DUF7725 domain-containing protein (At5g53620), Arabidopsis thaliana [AT5G53620]

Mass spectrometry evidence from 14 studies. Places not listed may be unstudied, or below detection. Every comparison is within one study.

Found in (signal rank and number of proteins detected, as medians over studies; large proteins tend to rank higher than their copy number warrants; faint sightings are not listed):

* leaf; rank 890 of 3100 (3 studies, 850 to 2800)
* embryo; rank 890 of 1900 (1 study)
* leaf epidermis (Arabidopsis thaliana with Fusarium graminearum); rank 1900 of 3600 (1 study)
* shoot; rank 2400 of 3700 (1 study)
* seedling; rank 2900 of 5000 (5 studies, 1200 to 3200)
* whole plant; rank 2800 of 4300 (3 studies, 2400 to 3100)
* root; rank 3200 of 4800 (1 study)

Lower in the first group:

* carbon starvation vs control with carbon, in Arabidopsis thaliana Col-0 plants: 6.5-fold (n=4)
* carbon starvation vs control with carbon, in atg5 knockout, in Arabidopsis thaliana plants: 6.6-fold (n=4)
* carbon starvation vs control with carbon, in atg7 knockout, in Arabidopsis thaliana plants: 4.8-fold (n=4)
* carbon starvation vs control with carbon, in atg8 nine-gene mutant, in Arabidopsis thaliana plants: 15-fold (n=4)

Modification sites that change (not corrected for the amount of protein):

* S520 phosphorylation (AT5G53620): phosphite vs phosphate-starved, in Arabidopsis thaliana suspension cell cultures: 3.2-fold higher (n=3)